Proteins detected in whole-cell lysates of human bladder cancer cell lines (1 to 270 of 4862)

Six cultured human bladder cancer cell lines, chosen to span the disease spectrum, were lysed whole and their proteins identified by label-free mass spectrometry. The study compared these lysates with the extracellular vesicles that the same lines release, to find vesicle cargo that might serve as urinary markers of bladder cancer. Here the lysates of the different lines are pooled into one list.

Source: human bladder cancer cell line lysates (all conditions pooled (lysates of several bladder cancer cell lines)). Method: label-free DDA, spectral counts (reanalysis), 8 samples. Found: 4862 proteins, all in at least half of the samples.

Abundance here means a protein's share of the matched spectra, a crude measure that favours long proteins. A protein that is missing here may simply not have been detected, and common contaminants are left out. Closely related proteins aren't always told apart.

FLNA (Filamin-A): 8100 ppm; AHNAK (Neuroblast differentiation-associated protein AHNAK): 6700 ppm; MYH9 (Myosin-9): 6600 ppm; ACTG1 (Actin, cytoplasmic 2): 6400 ppm; PRKDC (DNA-dependent protein kinase catalytic subunit): 6100 ppm; HSP90AB1 (Heat shock protein HSP 90-beta): 5800 ppm; DYNC1H1 (Cytoplasmic dynein 1 heavy chain 1): 5200 ppm; FLNB (Filamin-B): 4200 ppm; ENO1 (Alpha-enolase): 4000 ppm; HSP90B1 (Endoplasmin): 4000 ppm.
FASN (Fatty acid synthase): 3900 ppm; EEF1A1 (Elongation factor 1-alpha 1): 3900 ppm; GAPDH (Glyceraldehyde-3-phosphate dehydrogenase): 3900 ppm; HSPD1 (60 kDa heat shock protein, mitochondrial): 3700 ppm; EEF2 (Elongation factor 2): 3700 ppm; HSPA8 (Heat shock cognate 71 kDa protein): 3700 ppm; HSPA9 (Stress-70 protein, mitochondrial): 3600 ppm; MYOF (Myoferlin): 3600 ppm; TUBB (Tubulin beta chain): 3500 ppm; ANXA2 (Annexin A2): 3400 ppm.
TUBA1B (Tubulin alpha-1B chain): 3300 ppm; CLTC (Clathrin heavy chain 1): 3300 ppm; ACTN4 (Alpha-actinin-4): 3200 ppm; PKM (Pyruvate kinase PKM): 3100 ppm; ATP5F1B (ATP synthase F(1) complex subunit beta, mitochondrial): 3100 ppm; HSP90AA1 (Heat shock protein HSP 90-alpha): 3000 ppm; IQGAP1 (Ras GTPase-activating-like protein IQGAP1): 3000 ppm; HSPA5 (Endoplasmic reticulum chaperone BiP): 2900 ppm; LRPPRC (Leucine-rich PPR motif-containing protein, mitochondrial): 2900 ppm; TLN1 (Talin-1): 2800 ppm.
ATP5F1A (ATP synthase F(1) complex subunit alpha, mitochondrial): 2600 ppm; VCL (Vinculin): 2500 ppm; PLEC (Plectin): 2500 ppm; P4HB (Protein disulfide-isomerase): 2400 ppm; CALR (Calreticulin): 2400 ppm; VCP (Transitional endoplasmic reticulum ATPase): 2300 ppm; VIM (Vimentin): 2200 ppm; PDIA4 (Protein disulfide-isomerase A4): 2200 ppm; ITGB1 (Integrin beta-1): 2200 ppm; PDIA3 (Protein disulfide-isomerase A3): 2200 ppm.
SPTAN1 (Spectrin alpha chain, non-erythrocytic 1): 2100 ppm; HNRNPM (Heterogeneous nuclear ribonucleoprotein M): 2100 ppm; DDX5 (Probable ATP-dependent RNA helicase DDX5): 2000 ppm; GANAB (Neutral alpha-glucosidase AB): 2000 ppm; MSN (Moesin): 2000 ppm; CCT8 (T-complex protein 1 subunit theta): 2000 ppm; SLC25A5 (ADP/ATP translocase 2): 1900 ppm; SPTBN1 (Spectrin beta chain, non-erythrocytic 1): 1900 ppm; CANX (Calnexin): 1900 ppm; RRBP1 (Ribosome-binding protein 1): 1900 ppm.
HSPA4 (Heat shock 70 kDa protein 4): 1900 ppm; LDHA (L-lactate dehydrogenase A chain): 1800 ppm; RPS3A (Small ribosomal subunit protein eS1): 1800 ppm; LMNA (Prelamin-A/C): 1800 ppm; EIF4A1 (Eukaryotic initiation factor 4A-I): 1800 ppm; RPN1 (Dolichyl-diphosphooligosaccharide--protein glycosyltransferase subunit 1): 1800 ppm; HNRNPK (Heterogeneous nuclear ribonucleoprotein K): 1700 ppm; NCL (Nucleolin): 1700 ppm; ACTN1 (Alpha-actinin-1): 1700 ppm; CCT2 (T-complex protein 1 subunit beta): 1700 ppm.
CCT5 (T-complex protein 1 subunit epsilon): 1700 ppm; VDAC1 (Non-selective voltage-gated ion channel VDAC1): 1600 ppm; PPIA (Peptidyl-prolyl cis-trans isomerase A): 1500 ppm; ATP1A1 (Sodium/potassium-transporting ATPase subunit alpha-1): 1500 ppm; PRPF8 (Pre-mRNA-processing-splicing factor 8): 1500 ppm; EPRS1 (Bifunctional glutamate/proline--tRNA ligase): 1500 ppm; GCN1 (Stalled ribosome sensor GCN1): 1500 ppm; ACLY (ATP-citrate synthase): 1500 ppm; KRT8 (Keratin, type II cytoskeletal 8): 1500 ppm; ACO2 (Aconitate hydratase, mitochondrial): 1500 ppm.
TCP1 (T-complex protein 1 subunit alpha): 1500 ppm; ALDOA (Fructose-bisphosphate aldolase A): 1500 ppm; HYOU1 (Hypoxia up-regulated protein 1): 1400 ppm; MTHFD1 (C-1-tetrahydrofolate synthase, cytoplasmic): 1400 ppm; KRT18 (Keratin, type I cytoskeletal 18): 1400 ppm; SND1 (Staphylococcal nuclease domain-containing protein 1): 1400 ppm; KPNB1 (Importin subunit beta-1): 1400 ppm; XRCC5 (X-ray repair cross-complementing protein 5): 1400 ppm; CCT3 (T-complex protein 1 subunit gamma): 1400 ppm; TFRC (Transferrin receptor protein 1): 1400 ppm.
ANXA6 (Annexin A6): 1400 ppm; COPA (Coatomer subunit alpha): 1400 ppm; ANXA1 (Annexin A1): 1400 ppm; TUFM (Elongation factor Tu, mitochondrial): 1400 ppm; GLUD1 (Glutamate dehydrogenase 1, mitochondrial): 1400 ppm; CSE1L (Exportin-2): 1300 ppm; LDHB (L-lactate dehydrogenase B chain): 1300 ppm; TPI1 (Triosephosphate isomerase): 1300 ppm; PFN1 (Profilin-1): 1300 ppm; IPO5 (Importin-5): 1300 ppm.
AHCY (Adenosylhomocysteinase): 1300 ppm; ATIC (Bifunctional purine biosynthesis protein ATIC): 1300 ppm; XRCC6 (X-ray repair cross-complementing protein 6): 1300 ppm; TKT (Transketolase): 1300 ppm; NUMA1 (Nuclear mitotic apparatus protein 1): 1300 ppm; EIF3A (Eukaryotic translation initiation factor 3 subunit A): 1300 ppm; MDH2 (Malate dehydrogenase, mitochondrial): 1300 ppm; VARS1 (Valine--tRNA ligase): 1300 ppm; SHMT2 (Serine hydroxymethyltransferase, mitochondrial): 1300 ppm; CKAP5 (Cytoskeleton-associated protein 5): 1300 ppm.
CCT7 (T-complex protein 1 subunit eta): 1300 ppm; HADHA (Trifunctional enzyme subunit alpha, mitochondrial): 1300 ppm; PABPC1 (Polyadenylate-binding protein 1): 1200 ppm; KTN1 (Kinectin): 1200 ppm; PDIA6 (Protein disulfide-isomerase A6): 1200 ppm; HSPA1A (Heat shock 70 kDa protein 1A): 1200 ppm; RPS3 (Small ribosomal subunit protein uS3): 1200 ppm; SNRNP200 (U5 small nuclear ribonucleoprotein 200 kDa helicase): 1200 ppm; MACF1 (Microtubule-actin cross-linking factor 1, isoforms 1/2/3/4/5): 1200 ppm; PHB1 (Prohibitin 1): 1200 ppm.
HNRNPA1 (Heterogeneous nuclear ribonucleoprotein A1): 1200 ppm; KRT7 (Keratin, type II cytoskeletal 7): 1200 ppm; EEF1G (Elongation factor 1-gamma): 1200 ppm; DARS1 (Aspartate--tRNA ligase, cytoplasmic): 1200 ppm; RACK1 (Small ribosomal subunit protein RACK1): 1200 ppm; DHX9 (ATP-dependent RNA helicase A): 1200 ppm; PGK1 (Phosphoglycerate kinase 1): 1100 ppm; RPL4 (Large ribosomal subunit protein uL4): 1100 ppm; GDI2 (Rab GDP dissociation inhibitor beta): 1100 ppm; PRDX1 (Peroxiredoxin-1): 1100 ppm.
ATP2A2 (Sarcoplasmic/endoplasmic reticulum calcium ATPase 2): 1100 ppm; IMMT (MICOS complex subunit MIC60): 1100 ppm; PPIB (Peptidyl-prolyl cis-trans isomerase B): 1100 ppm; OGDH (2-oxoglutarate dehydrogenase complex component E1): 1100 ppm; ESYT1 (Extended synaptotagmin-1): 1100 ppm; PLS3 (Plastin-3): 1100 ppm; VDAC2 (Non-selective voltage-gated ion channel VDAC2): 1100 ppm; RPL5 (Large ribosomal subunit protein uL18): 1100 ppm; TARS1 (Threonine--tRNA ligase 1, cytoplasmic): 1100 ppm; HNRNPU (Heterogeneous nuclear ribonucleoprotein U): 1100 ppm.
AP2B1 (AP-2 complex subunit beta): 1100 ppm; PHB2 (Prohibitin-2): 1100 ppm; CFL1 (Cofilin-1): 1100 ppm; HSD17B4 (Peroxisomal multifunctional enzyme type 2): 1100 ppm; ACTA1 (Actin, alpha skeletal muscle): 1100 ppm; POR (NADPH--cytochrome P450 reductase): 1100 ppm; ANXA5 (Annexin A5): 1000 ppm; CTNNA1 (Catenin alpha-1): 1000 ppm; MYO1C (Unconventional myosin-Ic): 1000 ppm; GOT2 (Aspartate aminotransferase, mitochondrial): 1000 ppm.
HNRNPA2B1 (Heterogeneous nuclear ribonucleoproteins A2/B1): 1000 ppm; ALDH18A1 (Delta-1-pyrroline-5-carboxylate synthase): 1000 ppm; TRAP1 (Heat shock protein 75 kDa, mitochondrial): 1000 ppm; CAD (Multifunctional protein CAD): 1000 ppm; TGM2 (Protein-glutamine gamma-glutamyltransferase 2): 1000 ppm; PSMD2 (26S proteasome non-ATPase regulatory subunit 2): 1000 ppm; CHD4 (Chromodomain-helicase-DNA-binding protein 4): 1000 ppm; EIF2S1 (Eukaryotic translation initiation factor 2 subunit 1): 1000 ppm; SF3B1 (Splicing factor 3B subunit 1): 1000 ppm; RPS4X (Small ribosomal subunit protein eS4, X isoform): 1000 ppm.
PFKP (ATP-dependent 6-phosphofructokinase, platelet type): 1000 ppm; KHSRP (Far upstream element-binding protein 2): 1000 ppm; UBA1 (Ubiquitin-like modifier-activating enzyme 1): 1000 ppm; UQCRC1 (Cytochrome b-c1 complex subunit 1, mitochondrial): 1000 ppm; YWHAZ (14-3-3 protein zeta/delta): 1000 ppm; EIF2S2 (Eukaryotic translation initiation factor 2 subunit 2): 1000 ppm; WDR1 (WD repeat-containing protein 1): 1000 ppm; STIP1 (Stress-induced-phosphoprotein 1): 1000 ppm; PPA1 (Inorganic pyrophosphatase): 990 ppm; DDX21 (Nucleolar RNA helicase 2): 990 ppm.
NPM1 (Nucleophosmin): 990 ppm; RPS2 (Small ribosomal subunit protein uS5): 980 ppm; PGAM1 (Phosphoglycerate mutase 1): 980 ppm; CAND1 (Cullin-associated NEDD8-dissociated protein 1): 980 ppm; PYGL (Glycogen phosphorylase, liver form): 970 ppm; NME1 (Nucleoside diphosphate kinase A): 970 ppm; EEF1D (Elongation factor 1-delta): 970 ppm; CCT6A (T-complex protein 1 subunit zeta): 960 ppm; SYNCRIP (Heterogeneous nuclear ribonucleoprotein Q): 960 ppm; UGGT1 (UDP-glucose:glycoprotein glucosyltransferase 1): 960 ppm.
COPB2 (Coatomer subunit beta'): 960 ppm; IARS1 (Isoleucine--tRNA ligase, cytoplasmic): 950 ppm; LARS1 (Leucine--tRNA ligase, cytoplasmic): 950 ppm; HADHB (Trifunctional enzyme subunit beta, mitochondrial): 950 ppm; PA2G4 (Proliferation-associated protein 2G4): 940 ppm; ATAD3A (ATPase family AAA domain-containing protein 3A): 940 ppm; CAP1 (Adenylyl cyclase-associated protein 1): 920 ppm; RECQL (ATP-dependent DNA helicase Q1): 920 ppm; YWHAE (14-3-3 protein epsilon): 910 ppm; AARS1 (Alanine--tRNA ligase, cytoplasmic): 900 ppm.
MYBBP1A (Myb-binding protein 1A): 900 ppm; ACADVL (Very long-chain specific acyl-CoA dehydrogenase, mitochondrial): 900 ppm; GART (Trifunctional purine biosynthetic protein adenosine-3): 890 ppm; HSPH1 (Heat shock protein 105 kDa): 890 ppm; CKAP4 (Cytoskeleton-associated protein 4): 890 ppm; CS (Citrate synthase, mitochondrial): 880 ppm; MATR3 (Matrin-3): 880 ppm; RANBP2 (E3 SUMO-protein ligase RanBP2): 880 ppm; CTNND1 (Catenin delta-1): 880 ppm; G6PD (Glucose-6-phosphate 1-dehydrogenase): 870 ppm.
SMC2 (Structural maintenance of chromosomes protein 2): 870 ppm; DDX39A (ATP-dependent RNA helicase DDX39A): 870 ppm; XPO1 (Exportin-1): 860 ppm; EIF5A (Eukaryotic translation initiation factor 5A-1): 860 ppm; IMPDH2 (Inosine-5'-monophosphate dehydrogenase 2): 860 ppm; DDX1 (ATP-dependent RNA helicase DDX1): 850 ppm; ILF3 (Interleukin enhancer-binding factor 3): 850 ppm; SLC3A2 (Amino acid transporter heavy chain SLC3A2): 850 ppm; CAPZB (F-actin-capping protein subunit beta): 840 ppm; GPI (Glucose-6-phosphate isomerase): 840 ppm.
FABP5 (Fatty acid-binding protein 5): 830 ppm; GOLGB1 (Golgin subfamily B member 1): 830 ppm; HDLBP (Vigilin): 830 ppm; MCM5 (DNA replication licensing factor MCM5): 830 ppm; COPB1 (Coatomer subunit beta): 830 ppm; PSMD1 (26S proteasome non-ATPase regulatory subunit 1): 820 ppm; PDCD6IP (Programmed cell death 6-interacting protein): 820 ppm; RUVBL2 (RuvB-like 2): 820 ppm; PPP1CA (Serine/threonine-protein phosphatase PP1-alpha catalytic subunit): 820 ppm; EIF2S3 (Eukaryotic translation initiation factor 2 subunit 3): 820 ppm.
TRIM28 (Transcription intermediary factor 1-beta): 810 ppm; GTF2I (General transcription factor II-I): 810 ppm; HNRNPH1 (Heterogeneous nuclear ribonucleoprotein H): 810 ppm; LMAN1 (Protein ERGIC-53): 810 ppm; NUP93 (Nuclear pore complex protein Nup93): 800 ppm; RPS9 (Small ribosomal subunit protein uS4): 790 ppm; GARS1 (Glycine--tRNA ligase): 790 ppm; RAB1B (Ras-related protein Rab-1B): 790 ppm; NCAPD2 (Condensin complex subunit 1): 790 ppm; RPL11 (Large ribosomal subunit protein uL5): 790 ppm.
NOMO2 (BOS complex subunit NOMO2): 790 ppm; AP2A1 (AP-2 complex subunit alpha-1): 780 ppm; FKBP4 (Peptidyl-prolyl cis-trans isomerase FKBP4): 780 ppm; TOMM70 (Mitochondrial import receptor subunit TOM70): 780 ppm; EIF3C (Eukaryotic translation initiation factor 3 subunit C): 770 ppm; PSMC1 (26S proteasome regulatory subunit 4): 770 ppm; CCT4 (T-complex protein 1 subunit delta): 770 ppm; CAPN1 (Calpain-1 catalytic subunit): 770 ppm; SMC4 (Structural maintenance of chromosomes protein 4): 770 ppm; DDOST (Dolichyl-diphosphooligosaccharide--protein glycosyltransferase 48 kDa subunit): 770 ppm.
EIF4G1 (Eukaryotic translation initiation factor 4 gamma 1): 760 ppm; GMPS (GMP synthase [glutamine-hydrolyzing]): 760 ppm; DDX3X (ATP-dependent RNA helicase DDX3X): 760 ppm; EIF3E (Eukaryotic translation initiation factor 3 subunit E): 760 ppm; RTCB (RNA-splicing ligase RtcB homolog): 760 ppm; SDHA (Succinate dehydrogenase [ubiquinone] flavoprotein subunit, mitochondrial): 760 ppm; TPR (Nucleoprotein TPR): 760 ppm; EFTUD2 (116 kDa U5 small nuclear ribonucleoprotein component): 760 ppm; RAB14 (Ras-related protein Rab-14): 750 ppm; LMNB1 (Lamin-B1): 750 ppm.
RPL3 (Large ribosomal subunit protein uL3): 750 ppm; PRKCSH (Glucosidase 2 subunit beta): 750 ppm; EIF3B (Eukaryotic translation initiation factor 3 subunit B): 750 ppm; RAB7A (Ras-related protein Rab-7a): 750 ppm; FUBP1 (Far upstream element-binding protein 1): 750 ppm; ITGA3 (Integrin alpha-3): 740 ppm; RHOA (Transforming protein RhoA): 740 ppm; EZR (Ezrin): 740 ppm; NUP155 (Nuclear pore complex protein Nup155): 740 ppm; NPEPPS (Puromycin-sensitive aminopeptidase): 740 ppm.
RPL7A (Large ribosomal subunit protein eL8): 740 ppm; RAN (GTP-binding nuclear protein Ran): 730 ppm; IPO7 (Importin-7): 730 ppm; UBR4 (E3 ubiquitin-protein ligase UBR4): 730 ppm; SERBP1 (SERPINE1 mRNA-binding protein 1): 730 ppm; RARS1 (Arginine--tRNA ligase, cytoplasmic): 730 ppm; RAB2A (Ras-related protein Rab-2A): 730 ppm; ARPC2 (Actin-related protein 2/3 complex subunit 2): 730 ppm; RPL7 (Large ribosomal subunit protein uL30): 730 ppm; HARS1 (Histidine--tRNA ligase, cytoplasmic): 720 ppm.
PCBP1 (Poly(rC)-binding protein 1): 720 ppm; MYL12B (Myosin regulatory light chain 12B): 720 ppm; G3BP1 (Ras GTPase-activating protein-binding protein 1): 720 ppm; RPS11 (Small ribosomal subunit protein uS17): 720 ppm; DLD (Dihydrolipoyl dehydrogenase, mitochondrial): 710 ppm; MCM2 (DNA replication licensing factor MCM2): 710 ppm; RAB1A (Ras-related protein Rab-1A): 710 ppm; LONP1 (Lon protease homolog, mitochondrial): 710 ppm; UQCRC2 (Cytochrome b-c1 complex subunit 2, mitochondrial): 700 ppm; SLC25A24 (Mitochondrial adenyl nucleotide antiporter SLC25A24): 700 ppm.

The most abundant proteins by spectral counts are cytoskeletal and adhesion proteins (filamins A and B, AHNAK, myosin-9, talin-1, vinculin, plectin), chaperones of the cytosol, endoplasmic reticulum and mitochondria, and glycolytic and translation enzymes, as expected for whole cells. Values are each protein's share of all spectra, not amounts. Spectral counts favour very large proteins such as AHNAK, DNA-PKcs and dynein heavy chain.